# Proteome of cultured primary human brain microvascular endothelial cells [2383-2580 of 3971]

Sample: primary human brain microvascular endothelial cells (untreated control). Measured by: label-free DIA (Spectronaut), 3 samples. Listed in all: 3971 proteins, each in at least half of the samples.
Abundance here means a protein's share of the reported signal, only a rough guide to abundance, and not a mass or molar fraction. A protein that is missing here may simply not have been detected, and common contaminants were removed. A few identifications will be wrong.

| rank | gene | name | share (ppm) | found in |
| --- | --- | --- | --- | --- |
| 2383 | PRPS2 | Ribose-phosphate pyrophosphokinase 2 | 21 | 3/3 |
| 2384 | MTOR | Serine/threonine-protein kinase mTOR | 21 | 3/3 |
| 2385 | NUB1 | NEDD8 ultimate buster 1 | 21 | 3/3 |
| 2386 | SMS | Spermine synthase | 20 | 3/3 |
| 2387 | TOM1 | Target of Myb1 membrane trafficking protein | 20 | 3/3 |
| 2388 | DNM3 | Dynamin-3 | 20 | 3/3 |
| 2389 | BID | BH3-interacting domain death agonist | 20 | 3/3 |
| 2390 | CDC73 | Parafibromin | 20 | 3/3 |
| 2391 | LMAN2L | VIP36-like protein | 20 | 3/3 |
| 2392 | PTPRE | Receptor-type tyrosine-protein phosphatase epsilon | 20 | 3/3 |
| 2393 | NUBP2 | Cytosolic Fe-S cluster assembly factor NUBP2 | 20 | 3/3 |
| 2394 | PSMF1 | Proteasome inhibitor PI31 subunit | 20 | 3/3 |
| 2395 | ARFGAP3 | ADP-ribosylation factor GTPase-activating protein 3 | 20 | 3/3 |
| 2396 | THUMPD1 | THUMP domain-containing protein 1 | 20 | 3/3 |
| 2397 | LMCD1 | LIM and cysteine-rich domains protein 1 | 20 | 3/3 |
| 2398 | NOL6 | Nucleolar protein 6 | 20 | 3/3 |
| 2399 | MECR | Enoyl-[acyl-carrier-protein] reductase, mitochondrial | 20 | 3/3 |
| 2400 | THOC1 | THO complex subunit 1 | 20 | 3/3 |
| 2401 | ALDH3A2 | Aldehyde dehydrogenase family 3 member A2 | 20 | 3/3 |
| 2402 | RNPS1 | RNA-binding protein with serine-rich domain 1 | 20 | 3/3 |
| 2403 | NDRG1 | Protein NDRG1 | 20 | 3/3 |
| 2404 | SH3GLB2 | Endophilin-B2 | 20 | 3/3 |
| 2405 | PUM1 | Pumilio homolog 1 | 20 | 3/3 |
| 2406 | TMEM11 | Transmembrane protein 11, mitochondrial | 20 | 3/3 |
| 2407 | SOD1 | Superoxide dismutase [Cu-Zn] | 20 | 3/3 |
| 2408 | PDPR | Pyruvate dehydrogenase phosphatase regulatory subunit, mitochondrial | 20 | 3/3 |
| 2409 | PTGFRN | Prostaglandin F2 receptor negative regulator | 20 | 3/3 |
| 2410 | PIGT | GPI-anchor transamidase component PIGT | 20 | 3/3 |
| 2411 | SMARCA1 | SWI/SNF-related matrix-associated actin-dependent regulator of chromatin subfamily A member 1 | 20 | 3/3 |
| 2412 | HERC4 | Probable E3 ubiquitin-protein ligase HERC4 | 20 | 3/3 |
| 2413 | CLPX | ATP-dependent clpX-like chaperone, mitochondrial | 20 | 3/3 |
| 2414 | ETFDH | Electron transfer flavoprotein-ubiquinone oxidoreductase, mitochondrial | 20 | 3/3 |
| 2415 | DRAP1 | Dr1-associated corepressor | 20 | 3/3 |
| 2416 | POLR2E | DNA-directed RNA polymerases I, II, and III subunit RPABC1 | 20 | 3/3 |
| 2417 | GUK1 | Guanylate kinase | 20 | 3/3 |
| 2418 | LAMTOR5 | Ragulator complex protein LAMTOR5 | 20 | 3/3 |
| 2419 | C19orf43 |  | 20 | 3/3 |
| 2420 | FADS2 | Acyl-CoA 6-desaturase | 20 | 3/3 |
| 2421 | RPA3 | Replication protein A 14 kDa subunit | 20 | 3/3 |
| 2422 | GALE | UDP-glucose 4-epimerase | 20 | 3/3 |
| 2423 | DOHH | Deoxyhypusine hydroxylase | 20 | 3/3 |
| 2424 | AGL | Glycogen debranching enzyme | 19 | 3/3 |
| 2425 | TMEM167A | Protein kish-A | 19 | 3/3 |
| 2426 | STRN4 | Striatin-4 | 19 | 3/3 |
| 2427 | AK6 | Adenylate kinase isoenzyme 6 | 19 | 3/3 |
| 2428 | CYP51A1 | Lanosterol 14-alpha demethylase | 19 | 3/3 |
| 2429 | USP47 | Ubiquitin carboxyl-terminal hydrolase 47 | 19 | 3/3 |
| 2430 | ACOT8 | Acyl-coenzyme A thioesterase 8 | 19 | 3/3 |
| 2431 | PCDH1 | Protocadherin-1 | 19 | 3/3 |
| 2432 | GPHN | Gephyrin | 19 | 3/3 |
| 2433 | WDR3 | WD repeat-containing protein 3 | 19 | 3/3 |
| 2434 | NDUFB1 | NADH dehydrogenase [ubiquinone] 1 beta subcomplex subunit 1 | 19 | 3/3 |
| 2435 | IER3IP1 | Immediate early response 3-interacting protein 1 | 19 | 3/3 |
| 2436 | PBK | Lymphokine-activated killer T-cell-originated protein kinase | 19 | 3/3 |
| 2437 | DTD1 | D-aminoacyl-tRNA deacylase 1 | 19 | 3/3 |
| 2438 | STAM2 | Signal transducing adapter molecule 2 | 19 | 3/3 |
| 2439 | MRC2 | C-type mannose receptor 2 | 19 | 3/3 |
| 2440 | DOCK9 | Dedicator of cytokinesis protein 9 | 19 | 3/3 |
| 2441 | GGH | Gamma-glutamyl hydrolase | 19 | 3/3 |
| 2442 | PLXNA2 | Plexin-A2 | 19 | 3/3 |
| 2443 | UBE4B | Ubiquitin conjugation factor E4 B | 19 | 3/3 |
| 2444 | SLFN5 | Schlafen family member 5 | 19 | 3/3 |
| 2445 | GSPT2 | Eukaryotic peptide chain release factor GTP-binding subunit ERF3B | 19 | 3/3 |
| 2446 | SHMT1 | Serine hydroxymethyltransferase, cytosolic | 19 | 3/3 |
| 2447 | OSTF1 | Osteoclast-stimulating factor 1 | 19 | 3/3 |
| 2448 | STAT2 | Signal transducer and activator of transcription 2 | 19 | 3/3 |
| 2449 | PLBD2 | Putative phospholipase B-like 2 | 19 | 3/3 |
| 2450 | FLAD1 | FAD synthase | 19 | 3/3 |
| 2451 | AAAS | Aladin | 19 | 3/3 |
| 2452 | CTPS2 | CTP synthase 2 | 19 | 3/3 |
| 2453 | FKBP2 | Peptidyl-prolyl cis-trans isomerase FKBP2 | 19 | 3/3 |
| 2454 | RBM22 | Pre-mRNA-splicing factor RBM22 | 19 | 3/3 |
| 2455 | GRSF1 | G-rich sequence factor 1 | 19 | 3/3 |
| 2456 | SLC25A20 | Mitochondrial carnitine/acylcarnitine carrier protein | 19 | 3/3 |
| 2457 | COL4A2 | Collagen alpha-2(IV) chain | 19 | 3/3 |
| 2458 | NDUFA12 | NADH dehydrogenase [ubiquinone] 1 alpha subcomplex subunit 12 | 19 | 3/3 |
| 2459 | PLA2G4A | Cytosolic phospholipase A2 | 19 | 3/3 |
| 2460 | BLVRB | Flavin reductase (NADPH) | 19 | 3/3 |
| 2461 | SLC29A1 | Equilibrative nucleoside transporter 1 | 19 | 3/3 |
| 2462 | CYB5A | Cytochrome b5 | 19 | 3/3 |
| 2463 | NDUFS4 | NADH dehydrogenase [ubiquinone] iron-sulfur protein 4, mitochondrial | 19 | 3/3 |
| 2464 | DOCK4 | Dedicator of cytokinesis protein 4 | 18 | 3/3 |
| 2465 | TUBB4A | Tubulin beta-4A chain | 18 | 3/3 |
| 2466 | NPM3 | Nucleoplasmin-3 | 18 | 3/3 |
| 2467 | NADSYN1 | Glutamine-dependent NAD(+) synthetase | 18 | 3/3 |
| 2468 | NUBP1 | Cytosolic Fe-S cluster assembly factor NUBP1 | 18 | 3/3 |
| 2469 | CIRBP | Cold-inducible RNA-binding protein | 18 | 3/3 |
| 2470 | TOLLIP | Toll-interacting protein | 18 | 3/3 |
| 2471 | AP5B1 | AP-5 complex subunit beta-1 | 18 | 3/3 |
| 2472 | CSTF2T | Cleavage stimulation factor subunit 2 tau variant | 18 | 3/3 |
| 2473 | RABGAP1L |  | 18 | 2/3 |
| 2474 | LIG3 | DNA ligase 3 | 18 | 3/3 |
| 2475 | HECTD3 | E3 ubiquitin-protein ligase HECTD3 | 18 | 3/3 |
| 2476 | TSR1 | Pre-rRNA-processing protein TSR1 homolog | 18 | 3/3 |
| 2477 | ABCD3 | ATP-binding cassette sub-family D member 3 | 18 | 3/3 |
| 2478 | WBP11 | WW domain-binding protein 11 | 18 | 3/3 |
| 2479 | MED15 | Mediator of RNA polymerase II transcription subunit 15 | 18 | 3/3 |
| 2480 | PRAF2 | PRA1 family protein 2 | 18 | 3/3 |
| 2481 | GNL1 | Guanine nucleotide-binding protein-like 1 | 18 | 3/3 |
| 2482 | DHFR | Dihydrofolate reductase | 18 | 3/3 |
| 2483 | STK26 | Serine/threonine-protein kinase 26 | 18 | 3/3 |
| 2484 | COMMD8 | COMM domain-containing protein 8 | 18 | 3/3 |
| 2485 | CDK11B | Cyclin-dependent kinase 11B | 18 | 3/3 |
| 2486 | MTMR9 | Myotubularin-related protein 9 | 18 | 3/3 |
| 2487 | PSIP1 | PC4 and SFRS1-interacting protein | 18 | 3/3 |
| 2488 | ADI1 | Acireductone dioxygenase | 18 | 3/3 |
| 2489 | WDR6 | tRNA (34-2'-O)-methyltransferase regulator WDR6 | 18 | 3/3 |
| 2490 | NUDT2 | Bis(5'-nucleosyl)-tetraphosphatase [asymmetrical] | 18 | 3/3 |
| 2491 | CDC42EP1 | Cdc42 effector protein 1 | 18 | 3/3 |
| 2492 | IMP3 | U3 small nucleolar ribonucleoprotein protein IMP3 | 18 | 3/3 |
| 2493 | DHX29 | ATP-dependent RNA helicase DHX29 | 18 | 3/3 |
| 2494 | MRPL19 | Large ribosomal subunit protein bL19m | 18 | 3/3 |
| 2495 | FNDC3A | Fibronectin type-III domain-containing protein 3A | 18 | 3/3 |
| 2496 | SNW1 | SNW domain-containing protein 1 | 18 | 3/3 |
| 2497 | CMAS | N-acylneuraminate cytidylyltransferase | 18 | 3/3 |
| 2498 | RAB4A | Ras-related protein Rab-4A | 18 | 3/3 |
| 2499 | PTX3 | Pentraxin-related protein PTX3 | 18 | 3/3 |
| 2500 | CRYL1 | Lambda-crystallin homolog | 18 | 3/3 |
| 2501 | CDH2 | Cadherin-2 | 18 | 3/3 |
| 2502 | CHD2 | Chromodomain-helicase-DNA-binding protein 2 | 18 | 3/3 |
| 2503 | NIPSNAP2 | Protein NipSnap homolog 2 | 18 | 3/3 |
| 2504 | INPPL1 | Phosphatidylinositol 3,4,5-trisphosphate 5-phosphatase 2 | 18 | 3/3 |
| 2505 | TBCE | Tubulin-specific chaperone E | 18 | 3/3 |
| 2506 | PRRC2A | Protein PRRC2A | 18 | 3/3 |
| 2507 | DAPK3 | Death-associated protein kinase 3 | 18 | 3/3 |
| 2508 | UHRF1 | E3 ubiquitin-protein ligase UHRF1 | 18 | 3/3 |
| 2509 | CCDC90B | Coiled-coil domain-containing protein 90B, mitochondrial | 18 | 3/3 |
| 2510 | RBPMS | RNA-binding protein with multiple splicing | 18 | 3/3 |
| 2511 | LIMD1 | LIM domain-containing protein 1 | 18 | 3/3 |
| 2512 | CNOT9 | CCR4-NOT transcription complex subunit 9 | 18 | 3/3 |
| 2513 | RER1 | Protein RER1 | 18 | 3/3 |
| 2514 | HBS1L | HBS1-like protein | 18 | 3/3 |
| 2515 | GNAQ | Guanine nucleotide-binding protein G(q) subunit alpha | 18 | 3/3 |
| 2516 | TAPBP | Tapasin | 18 | 3/3 |
| 2517 | RETSAT | All-trans-retinol 13,14-reductase | 17 | 3/3 |
| 2518 | UBE2L6 | Ubiquitin/ISG15-conjugating enzyme E2 L6 | 17 | 3/3 |
| 2519 | SLC27A4 | Long-chain fatty acid transport protein 4 | 17 | 3/3 |
| 2520 | STK24 | Serine/threonine-protein kinase 24 | 17 | 3/3 |
| 2521 | TRNT1 | CCA tRNA nucleotidyltransferase 1, mitochondrial | 17 | 3/3 |
| 2522 | RPL7L1 | Ribosomal protein uL30-like | 17 | 3/3 |
| 2523 | SAP30BP | SAP30-binding protein | 17 | 3/3 |
| 2524 | FCGRT | IgG receptor FcRn large subunit p51 | 17 | 3/3 |
| 2525 | PSMB9 | Proteasome subunit beta type-9 | 17 | 3/3 |
| 2526 | XRCC1 | DNA repair protein XRCC1 | 17 | 3/3 |
| 2527 | NQO2 | Ribosyldihydronicotinamide dehydrogenase [quinone] | 17 | 2/3 |
| 2528 | PPP1CC | Serine/threonine-protein phosphatase PP1-gamma catalytic subunit | 17 | 3/3 |
| 2529 | MPRIP | Myosin phosphatase Rho-interacting protein | 17 | 3/3 |
| 2530 | UTP14A | U3 small nucleolar RNA-associated protein 14 homolog A | 17 | 3/3 |
| 2531 | MGLL | Monoglyceride lipase | 17 | 3/3 |
| 2532 | DSCR3 |  | 17 | 3/3 |
| 2533 | ALCAM | CD166 antigen | 17 | 3/3 |
| 2534 | NOC4L | Nucleolar complex protein 4 homolog | 17 | 3/3 |
| 2535 | PLRG1 | Pleiotropic regulator 1 | 17 | 3/3 |
| 2536 | ALDH1A3 | Retinaldehyde dehydrogenase 3 | 17 | 3/3 |
| 2537 | CD2AP | CD2-associated protein | 17 | 3/3 |
| 2538 | CD81 | CD81 antigen | 17 | 3/3 |
| 2539 | RNF126 | E3 ubiquitin-protein ligase RNF126 | 17 | 3/3 |
| 2540 | METTL7A |  | 17 | 3/3 |
| 2541 | PITPNA | Phosphatidylinositol transfer protein alpha isoform | 17 | 3/3 |
| 2542 | MRPS18B | Small ribosomal subunit protein mS40 | 17 | 3/3 |
| 2543 | CLCC1 | Chloride channel CLIC-like protein 1 | 17 | 3/3 |
| 2544 | C14orf159 |  | 17 | 3/3 |
| 2545 | NOSIP | Nitric oxide synthase-interacting protein | 17 | 3/3 |
| 2546 | BDH2 | Dehydrogenase/reductase SDR family member 6 | 17 | 3/3 |
| 2547 | NTPCR | Cancer-related nucleoside-triphosphatase | 17 | 3/3 |
| 2548 | TBCC | Tubulin-specific chaperone C | 17 | 3/3 |
| 2549 | NCAPG | Condensin complex subunit 3 | 17 | 3/3 |
| 2550 | STRN3 | Striatin-3 | 17 | 3/3 |
| 2551 | CCZ1B/CCZ1 | Vacuolar fusion protein CCZ1 homolog B | 17 | 3/3 |
| 2552 | PEX14 | Peroxisomal membrane protein PEX14 | 17 | 3/3 |
| 2553 | ATG5 | Autophagy protein 5 | 17 | 3/3 |
| 2554 | SYNJ2BP | Synaptojanin-2-binding protein | 17 | 3/3 |
| 2555 | EXOSC2 | Exosome complex component RRP4 | 17 | 3/3 |
| 2556 | SHC1 | SHC-transforming protein 1 | 17 | 3/3 |
| 2557 | MTX2 | Metaxin-2 | 17 | 3/3 |
| 2558 | DYNLL1 | Dynein light chain 1, cytoplasmic | 16 | 3/3 |
| 2559 | PTBP2 | Polypyrimidine tract-binding protein 2 | 16 | 3/3 |
| 2560 | CNPY4 | Protein canopy homolog 4 | 16 | 3/3 |
| 2561 | NOL11 | Nucleolar protein 11 | 16 | 3/3 |
| 2562 | SIRT2 | NAD-dependent protein deacetylase sirtuin-2 | 16 | 3/3 |
| 2563 | SLC2A3 | Solute carrier family 2, facilitated glucose transporter member 3 | 16 | 3/3 |
| 2564 | SYNM | Synemin | 16 | 3/3 |
| 2565 | DLGAP4 | Disks large-associated protein 4 | 16 | 3/3 |
| 2566 | IRF2BP2 | Interferon regulatory factor 2-binding protein 2 | 16 | 3/3 |
| 2567 | TTYH3 | Protein tweety homolog 3 | 16 | 3/3 |
| 2568 | FHL1 | Four and a half LIM domains protein 1 | 16 | 3/3 |
| 2569 | DDX58 |  | 16 | 3/3 |
| 2570 | SYMPK | Symplekin | 16 | 3/3 |
| 2571 | ASNS | Asparagine synthetase [glutamine-hydrolyzing] | 16 | 3/3 |
| 2572 | LNPEP | Leucyl-cystinyl aminopeptidase | 16 | 3/3 |
| 2573 | ATG7 | Ubiquitin-like modifier-activating enzyme ATG7 | 16 | 3/3 |
| 2574 | GIPC1 | PDZ domain-containing protein GIPC1 | 16 | 3/3 |
| 2575 | FAM160B1 |  | 16 | 3/3 |
| 2576 | NEU1 | Sialidase-1 | 16 | 3/3 |
| 2577 | ACTR1B | Beta-centractin | 16 | 3/3 |
| 2578 | L3HYPDH | Trans-3-hydroxy-L-proline dehydratase | 16 | 3/3 |
| 2579 | TP53RK | EKC/KEOPS complex subunit TP53RK | 16 | 3/3 |
| 2580 | ABI1 | Abl interactor 1 | 16 | 3/3 |